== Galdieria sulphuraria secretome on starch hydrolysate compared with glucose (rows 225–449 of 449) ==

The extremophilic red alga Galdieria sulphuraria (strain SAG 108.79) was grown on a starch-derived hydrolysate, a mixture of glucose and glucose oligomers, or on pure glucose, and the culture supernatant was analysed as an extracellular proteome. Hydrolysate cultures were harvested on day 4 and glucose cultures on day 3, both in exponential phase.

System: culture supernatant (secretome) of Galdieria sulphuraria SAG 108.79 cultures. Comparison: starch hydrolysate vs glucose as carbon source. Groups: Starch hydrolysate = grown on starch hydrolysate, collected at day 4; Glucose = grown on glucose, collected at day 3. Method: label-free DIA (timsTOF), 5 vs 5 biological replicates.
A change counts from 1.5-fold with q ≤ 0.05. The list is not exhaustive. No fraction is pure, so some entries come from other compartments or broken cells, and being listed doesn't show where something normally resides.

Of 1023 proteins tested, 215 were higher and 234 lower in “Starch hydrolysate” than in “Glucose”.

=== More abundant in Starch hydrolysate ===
- Gasu_38270, 14-3-3 protein-like protein — 1.9-fold, 5/5 agree
- Gasu_44440, 40S ribosomal protein S5e — 1.9-fold, 5/5 agree
- Gasu_10240, CUE domain-containing protein — 1.9-fold, 5/5 agree
- Gasu_00860, UTP--glucose-1-phosphate uridylyltransferase — 1.9-fold, 5/5 agree
- Gasu_55870, Trehalose 6-phosphate phosphatase — 1.9-fold, 5/5 agree
- Gasu_53650, Alpha-1,4 glucan phosphorylase — 1.9-fold, 5/5 agree
- rbcL, Ribulose bisphosphate carboxylase large chain — 1.9-fold, 5/5 agree
- Gasu_35850, 14-3-3 protein-like protein — 1.9-fold, 5/5 agree
- Gasu_58900, Rab family, other — 1.9-fold, 5/5 agree
- Gasu_31180, T-complex protein 1 subunit — 1.9-fold, 5/5 agree
- Gasu_45330, 4-hydroxyphenylpyruvate dioxygenase — 1.9-fold, 5/5 agree
- Gasu_46210, Leucyl aminopeptidase — 1.9-fold, 5/5 agree
- Gasu_52980, Tubulin beta chain — 1.8-fold, 5/5 agree
- Gasu_52100, AP180 N-terminal homology (ANTH) domain-containing protein — 1.8-fold, 5/5 agree
- Gasu_37270, Eukaryotic translation initiation factor 2A — 1.8-fold, 5/5 agree
- Gasu_10960, Alpha,alpha-trehalose-phosphate synthase (UDP-forming) isoform 1 — 1.8-fold, 5/5 agree
- Gasu_57260, 60S ribosomal protein L1e — 1.8-fold, 5/5 agree
- Gasu_65340, Amino acid permease, APC family — 1.8-fold, 5/5 agree
- Gasu_46540, Xylulose kinase — 1.8-fold, 5/5 agree
- Gasu_27950, Deoxyuridine 5'-triphosphate nucleotidohydrolase — 1.8-fold, 5/5 agree
- Gasu_60520, Ubiquitin-conjugating enzyme E2 — 1.8-fold, 5/5 agree
- Gasu_08840, Serine/threonine protein kinase — 1.8-fold, 5/5 agree
- Gasu_26390, 26S proteasome regulatory subunit N11 — 1.8-fold, 5/5 agree
- Gasu_00460, DNAJ heat shock family protein — 1.8-fold, 5/5 agree
- Gasu_40810, GRAM domain-containing protein — 1.8-fold, 5/5 agree
- Gasu_30630, C2 domain-containing protein — 1.8-fold, 5/5 agree
- Gasu_21910, AAA-type ATPase — 1.8-fold, 5/5 agree
- Gasu_32930, Synaptobrevin homolog YKT6 — 1.8-fold, 5/5 agree
- Gasu_48450, Peptide-methionine (R)-S-oxide reductase — 1.8-fold, 5/5 agree
- Gasu_21070, Cystathionine beta-synthase — 1.8-fold, 5/5 agree
- Gasu_46410, cyclin-dependent kinase — 1.8-fold, 5/5 agree
- Gasu_48040, phosphoenolpyruvate carboxykinase (ATP) — 1.8-fold, 5/5 agree
- Gasu_32130, 60S ribosomal protein L9e — 1.8-fold, 5/5 agree
- Gasu_06010, Ribonuclease — 1.8-fold, 5/5 agree
- Gasu_52810, Transcription factor isoform 1 — 1.8-fold, 5/5 agree
- Gasu_01050, Fructose-bisphosphate aldolase — 1.7-fold, 5/5 agree
- Gasu_52360, Carboxymethylenebutenolidase — 1.7-fold, 5/5 agree
- Gasu_36460, Glutamate dehydrogenase — 1.7-fold, 5/5 agree
- Gasu_38210, non-specific serine/threonine protein kinase — 1.7-fold, 5/5 agree
- cp12, Small chloroplast protein — 1.7-fold, 5/5 agree
- Gasu_01790, Long-chain-fatty-acid--CoA ligase — 1.7-fold, 5/5 agree
- Gasu_30090, T-complex protein 1 subunit delta — 1.7-fold, 5/5 agree
- Gasu_07700, Putative acetate transporter — 1.7-fold, 5/5 agree
- Gasu_05200, DNA/RNA-binding protein Alba-like domain-containing protein — 1.7-fold, 5/5 agree
- Gasu_59640, Histone H3 — 1.7-fold, 5/5 agree
- atpA, ATP synthase subunit alpha, chloroplastic — 1.7-fold, 5/5 agree
- Gasu_43510, Mitochondrial peptide methionine sulfoxide reductase — 1.7-fold, 5/5 agree
- Gasu_02730, Protein phosphatase 2 (Formerly 2A), regulatory subunit A — 1.7-fold, 5/5 agree
- Gasu_05720, thermospermine synthase — 1.7-fold, 5/5 agree
- Gasu_18680, 40S ribosomal protein S15A — 1.7-fold, 5/5 agree
- PMM, Phosphomannomutase — 1.7-fold, 5/5 agree
- Gasu_28790, LIM zinc-binding domain-containing protein — 1.7-fold, 5/5 agree
- Gasu_23030, Histone H1 — 1.7-fold, 5/5 agree
- cox2, Cytochrome c oxidase subunit 2 — 1.7-fold, 5/5 agree
- Gasu_17370, Eukaryotic translation initiation factor 5A — 1.7-fold, 5/5 agree
- Gasu_31800, Aspartate aminotransferase — 1.7-fold, 5/5 agree
- Gasu_11670, Vesicle-associated membrane protein 7 — 1.7-fold, 5/5 agree
- Gasu_07710, MARVEL domain-containing protein — 1.7-fold, 5/5 agree
- Gasu_15790, Uncharacterized protein — 1.7-fold, 5/5 agree
- Gasu_20880, Proteasome subunit alpha type — 1.7-fold, 5/5 agree
- Gasu_05340, Chromatin target of PRMT1 protein C-terminal domain-containing protein — 1.7-fold, 5/5 agree
- CcP01, Cytochrome c peroxidase — 1.6-fold, 5/5 agree
- Gasu_39320, AAA-type ATPase — 1.6-fold, 5/5 agree
- Gasu_31420, asparagine synthase (glutamine-hydrolyzing) — 1.6-fold, 5/5 agree
- Gasu_01160, alanine--glyoxylate transaminase — 1.6-fold, 5/5 agree
- Gasu_23780, NADH dehydrogenase [ubiquinone] 1 alpha subcomplex subunit 12 — 1.6-fold, 5/5 agree
- Gasu_38940, Isovaleryl-CoA dehydrogenase, mitochondrial — 1.6-fold, 5/5 agree
- Gasu_34920, 5-methyltetrahydropteroyltriglutamate--homocysteine S-methyltransferase — 1.6-fold, 5/5 agree
- Gasu_39900, Serine/threonine-protein phosphatase — 1.6-fold, 5/5 agree
- Gasu_27510, NADPH2:quinone reductase — 1.6-fold, 5/5 agree
- Gasu_26310, Methyltransferase — 1.6-fold, 5/5 agree
- Gasu_44560, glycine hydroxymethyltransferase — 1.6-fold, 5/5 agree
- Gasu_12380, Pyrroline-5-carboxylate reductase — 1.6-fold, 5/5 agree
- Gasu_18860, Aldo/keto reductase — 1.6-fold, 5/5 agree
- Gasu_46890, Mitochondrial carrier, oxoglutarate:malate antiporter — 1.6-fold, 5/5 agree
- Gasu_13870, fructose-bisphosphatase — 1.6-fold, 5/5 agree
- Gasu_29340, Trehalase — 1.6-fold, 5/5 agree
- Gasu_37970, Acetyl coenzyme A-transferase — 1.6-fold, 5/5 agree
- Gasu_15940, Acetyl-coenzyme A synthetase — 1.6-fold, 5/5 agree
- Gasu_35960, Sm domain-containing protein — 1.6-fold, 5/5 agree
- Gasu_19040, Proteasome subunit beta — 1.6-fold, 5/5 agree
- Gasu_02480, Metal ion binding protein — 1.6-fold, 5/5 agree
- Gasu_04650, Glyceraldehyde-3-phosphate dehydrogenase — 1.6-fold, 5/5 agree
- Gasu_49680, Clathrin light chain — 1.6-fold, 5/5 agree
- Gasu_08900, Probable ATP-dependent transporter ycf16 — 1.6-fold, 5/5 agree
- Gasu_01330, 60S ribosomal protein L27Ae — 1.6-fold, 5/5 agree
- Gasu_21800, 6-phosphofructokinase isoform 1 — 1.6-fold, 5/5 agree
- Gasu_29500, Ribosomal protein — 1.6-fold, 5/5 agree
- Gasu_41710, AAA-type ATPase — 1.5-fold, 5/5 agree
- Gasu_62940, 40S ribosomal protein S8 — 1.5-fold, 5/5 agree
- Gasu_52790, Dihydropteroate synthase — 1.5-fold, 5/5 agree
- Gasu_13530, ATP citrate synthase — 1.5-fold, 5/5 agree
- Gasu_41500, ABC transporter, ATP-binding protein — 1.5-fold, 5/5 agree
- Gasu_37140, thioredoxin-dependent peroxiredoxin — 1.5-fold, 5/5 agree
- Gasu_37940, AAA-type ATPase — 1.5-fold, 5/5 agree
- Gasu_06000, 40S ribosomal protein S17 — 1.5-fold, 5/5 agree
- Gasu_58410, RuvB-like helicase — 1.5-fold, 5/5 agree
- Gasu_46430, Calmodulin isoform 1 — 1.5-fold, 5/5 agree
- Gasu_04830, alanine--glyoxylate transaminase — 1.5-fold, 5/5 agree
- Gasu_40860, Serine/threonine-protein phosphatase — 1.5-fold, 5/5 agree
- Gasu_31520, KUP system potassium uptake protein — 1.5-fold, 5/5 agree
- Gasu_52570, 40S ribosomal protein S13e — 1.5-fold, 5/5 agree
- Gasu_50430, Uncharacterized protein — 1.5-fold, 5/5 agree
- Gasu_04390, 3-isopropylmalate dehydratase large subunit — 1.5-fold, 5/5 agree

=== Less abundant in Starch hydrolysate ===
- Gasu_37850, Uncharacterized protein — 2-fold, 5/5 agree
- Gasu_42620, V-type proton ATPase subunit F — 2-fold, 5/5 agree
- Gasu_39540, Large ribosomal subunit protein uL11m — 2-fold, 5/5 agree
- Gasu_01800, sphingomyelin phosphodiesterase — 2-fold, 5/5 agree
- Gasu_29320, Beta-amylase — 2-fold, 5/5 agree
- Gasu_13580, Thioredoxin — 2-fold, 5/5 agree
- Gasu_23130, Mannosyl-oligosaccharide glucosidase — 2-fold, 5/5 agree
- Gasu_01560, Peptidyl-prolyl cis-trans isomerase — 1.9-fold, 5/5 agree
- Gasu_24220, Zn-dependent peptidase — 1.9-fold, 5/5 agree
- Gasu_54730, Bifunctional aspartyl-tRNA(Asn) / glutamyl-tRNA (Gln) amidotransferase subunit A — 1.9-fold, 5/5 agree
- Gasu_53700, Carbonic anhydrase — 1.9-fold, 5/5 agree
- Gasu_17030, Molecular chaperone DnaK — 1.9-fold, 5/5 agree
- Gasu_32370, Vesicle transport V-snare protein — 1.9-fold, 5/5 agree
- Gasu_33450, U6 snRNA-associated Sm-like protein LSm7 — 1.9-fold, 5/5 agree
- Gasu_35040, peptidylprolyl isomerase — 1.9-fold, 5/5 agree
- Gasu_44420, 50S ribosomal protein L12, chloroplastic — 1.9-fold, 5/5 agree
- Gasu_09820, Actin — 1.9-fold, 5/5 agree
- Gasu_49630, 40S ribosomal protein S27Ae — 1.9-fold, 5/5 agree
- Gasu_06820, Electron transfer flavoprotein subunit beta — 1.9-fold, 5/5 agree
- Gasu_25430, Glutathione S-transferase — 1.8-fold, 5/5 agree
- Gasu_53920, Oxysterol-binding protein-like protein — 1.8-fold, 5/5 agree
- Gasu_15950, DNA damage-binding protein 1 isoform 2 — 1.8-fold, 5/5 agree
- Gasu_26260, LL-diaminopimelate aminotransferase — 1.8-fold, 5/5 agree
- Gasu_48050, Putative hexose phosphate translocator — 1.8-fold, 5/5 agree
- Gasu_34220, 40S ribosomal protein S6 — 1.8-fold, 5/5 agree
- Gasu_14030, Starch synthase — 1.8-fold, 5/5 agree
- Gasu_00620, fumarate hydratase — 1.8-fold, 5/5 agree
- Gasu_26210, 60S ribosomal protein L23e — 1.8-fold, 5/5 agree
- Gasu_40720, Cytochrome c-553 — 1.8-fold, 5/5 agree
- psaC, Photosystem I iron-sulfur center — 1.8-fold, 5/5 agree
- Gasu_50100, FAD synthase — 1.8-fold, 5/5 agree
- Gasu_19430, Uncharacterized protein — 1.8-fold, 5/5 agree
- Gasu_21930, Chorismate synthase — 1.8-fold, 5/5 agree
- Gasu_57000, Nuclear cap-binding protein subunit 2 — 1.8-fold, 5/5 agree
- Gasu_64060, Transducin family protein / WD-40 repeat family protein — 1.8-fold, 5/5 agree
- Gasu_25440, 60S ribosomal protein L7e — 1.8-fold, 5/5 agree
- Gasu_01140, Uncharacterized protein — 1.8-fold, 5/5 agree
- Gasu_03270, Alanine transaminase — 1.8-fold, 5/5 agree
- Gasu_22940, Ring finger protein — 1.8-fold, 5/5 agree
- Gasu_05830, Isoamylase — 1.8-fold, 5/5 agree
- Gasu_46560, COP-coated vesicle membrane protein p24 — 1.7-fold, 5/5 agree
- Gasu_35260, Glucose repression regulatory protein TUP1 — 1.7-fold, 5/5 agree
- Gasu_11980, protein disulfide-isomerase — 1.7-fold, 5/5 agree
- Gasu_54530, 40S ribosomal protein S1e — 1.7-fold, 5/5 agree
- Gasu_04600, monodehydroascorbate reductase (NADH) — 1.7-fold, 5/5 agree
- Gasu_08090, 60S ribosomal protein L13A — 1.7-fold, 5/5 agree
- Gasu_07170, 30S ribosomal protein S11 (Plastid) — 1.7-fold, 5/5 agree
- Gasu_60740, NADH dehydrogenase [ubiquinone] flavoprotein 1, mitochondrial — 1.7-fold, 4/4 agree
- Gasu_29130, DNA binding / methyl-CpG binding protein isoform 2 — 1.7-fold, 5/5 agree
- Gasu_18880, PUA domain protein — 1.7-fold, 5/5 agree
- Gasu_05450, ATP-dependent Clp protease proteolytic subunit — 1.7-fold, 5/5 agree
- Gasu_08470, Isochorismatase hydrolase — 1.7-fold, 5/5 agree
- Gasu_40830, CHCH domain-containing protein — 1.7-fold, 5/5 agree
- Gasu_12700, Probable ATP-dependent transporter ycf16 — 1.7-fold, 5/5 agree
- Gasu_22270, Eukaryotic translation initiation factor 3 subunit C — 1.7-fold, 5/5 agree
- Gasu_50210, Zinc finger (CCCH-type) family protein — 1.7-fold, 5/5 agree
- Gasu_58930, Molecular chaperone DnaK — 1.7-fold, 5/5 agree
- Gasu_09510, Thioredoxin domain-containing protein — 1.7-fold, 5/5 agree
- Gasu_31730, Phosphatidylinositol transfer protein — 1.7-fold, 5/5 agree
- Gasu_33600, GTP-binding protein — 1.7-fold, 5/5 agree
- Gasu_04450, D-lactate dehydrogenase (Cytochrome) — 1.7-fold, 4/4 agree
- Gasu_44110, Cytochrome c oxidase subunit XVII assembly protein — 1.7-fold, 5/5 agree
- Gasu_17280, L-dopachrome isomerase — 1.7-fold, 5/5 agree
- Gasu_64770, 60S ribosomal protein L28e — 1.7-fold, 5/5 agree
- Gasu_55920, acetyl-CoA C-acetyltransferase — 1.7-fold, 5/5 agree
- Gasu_48990, COX assembly mitochondrial protein — 1.7-fold, 5/5 agree
- Gasu_60720, 5-hydroxyisourate hydrolase — 1.7-fold, 5/5 agree
- Gasu_24880, RNA-binding protein — 1.7-fold, 5/5 agree
- Gasu_48510, Hexosyltransferase — 1.7-fold, 5/5 agree
- Gasu_28490, Hexosyltransferase — 1.7-fold, 5/5 agree
- psbO, Chloroplast photosystem II 33 kDa — 1.7-fold, 5/5 agree
- Gasu_34210, ADP/ATP translocase — 1.6-fold, 5/5 agree
- Gasu_52230, Splice factor, putative isoform 2 — 1.6-fold, 5/5 agree
- Gasu_25940, Cell division control protein 42 — 1.6-fold, 5/5 agree
- Gasu_26370, phosphoenolpyruvate carboxylase — 1.6-fold, 5/5 agree
- psbB, Photosystem II CP47 reaction center protein — 1.6-fold, 5/5 agree
- Gasu_07880, Small nuclear ribonucleoprotein G — 1.6-fold, 5/5 agree
- Gasu_00660, RuvB-like helicase — 1.6-fold, 5/5 agree
- Gasu_05550, Glucosidase II subunit alpha — 1.6-fold, 5/5 agree
- Gasu_13120, Succinate dehydrogenase [ubiquinone] flavoprotein subunit, mitochondrial — 1.6-fold, 5/5 agree
- Gasu_51000, 30S ribosomal protein S18 family — 1.6-fold, 5/5 agree
- Gasu_45280, Trp repressor binding protein — 1.6-fold, 5/5 agree
- Gasu_36010, Propionyl-CoA carboxylase alpha chain — 1.6-fold, 5/5 agree
- Gasu_07620, 60S ribosomal protein L35 — 1.6-fold, 5/5 agree
- Gasu_34500, Stress-induced-phosphoprotein 1 — 1.6-fold, 5/5 agree
- Gasu_32260, Alpha-amylase — 1.6-fold, 5/5 agree
- Gasu_47850, non-specific serine/threonine protein kinase — 1.6-fold, 5/5 agree
- Gasu_41080, Adenylate kinase — 1.6-fold, 5/5 agree
- Gasu_35930, Mitochondrial carrier, phosphate carrier — 1.6-fold, 5/5 agree
- Gasu_53080, E3 SUMO-protein ligase RanBP2 — 1.6-fold, 5/5 agree
- Gasu_17830, Protochlorophyllide reductase — 1.6-fold, 5/5 agree
- Gasu_33320, 1-phosphatidylinositol-4-phosphate 5-kinase — 1.6-fold, 5/5 agree
- Gasu_11310, PfkB-type carbohydrate kinase family protein — 1.6-fold, 5/5 agree
- rps7, Ribosomal protein S7 — 1.6-fold, 5/5 agree
- Gasu_30790, Pre-mRNA-splicing factor 38 — 1.6-fold, 5/5 agree
- Gasu_49410, Gamma-glutamyl-gamma-aminobutyrate hydrolase, putative — 1.6-fold, 5/5 agree
- Gasu_02210, SKI-interacting protein SKIP SNW domain-containing protein — 1.6-fold, 5/5 agree
- Gasu_08600, Nascent polypeptide-associated complex subunit beta — 1.6-fold, 5/5 agree
- Gasu_19550, Acetyl-coenzyme A synthetase — 1.6-fold, 5/5 agree
- Gasu_47930, Polyadenylate-binding protein — 1.6-fold, 5/5 agree
- Gasu_57310, 40S ribosomal protein S12 — 1.6-fold, 5/5 agree
- Gasu_29750, Citrate synthase — 1.6-fold, 5/5 agree
- Gasu_28470, ubiquitinyl hydrolase 1 — 1.6-fold, 5/5 agree
- Gasu_21370, glutamate-5-semialdehyde dehydrogenase — 1.5-fold, 5/5 agree
- Gasu_26270, U6 snRNA-associated Sm-like protein LSm6 isoform 1 — 1.5-fold, 5/5 agree
- atp4, ATP synthase F1F0 subunit B — 1.5-fold, 5/5 agree
- Gasu_17750, Mitochondrial carrier — 1.5-fold, 5/5 agree
- Gasu_05220, Prefoldin alpha subunit — 1.5-fold, 5/5 agree
- Gasu_29050, SOUL heme-binding protein — 1.5-fold, 5/5 agree
- psaF, Photosystem I reaction center subunit III — 1.5-fold, 5/5 agree
- Gasu_40330, Small ribosomal subunit protein uS11c — 1.5-fold, 5/5 agree
- Gasu_40420, Acyl carrier protein — 1.5-fold, 5/5 agree
- Gasu_59410, Cytochrome b-c1 complex subunit Rieske, mitochondrial — 1.5-fold, 5/5 agree
- Gasu_24590, Carbonyl reductase (NADPH) — 1.5-fold, 5/5 agree
- Gasu_29510, 60S ribosomal protein L31e — 1.5-fold, 5/5 agree
- Gasu_58920, RNA helicase — 1.5-fold, 5/5 agree
- Gasu_38910, rRNA 2'-O-methyltransferase fibrillarin — 1.5-fold, 5/5 agree
- Gasu_49690, 60S ribosomal protein L44e — 1.5-fold, 5/5 agree
- rpl2, Large ribosomal subunit protein uL2m — 1.5-fold, 5/5 agree
- Gasu_49370, NAD(P)-binding domain-containing protein — 1.5-fold, 5/5 agree
- Gasu_55610, Translocation protein, Sec family — 1.5-fold, 5/5 agree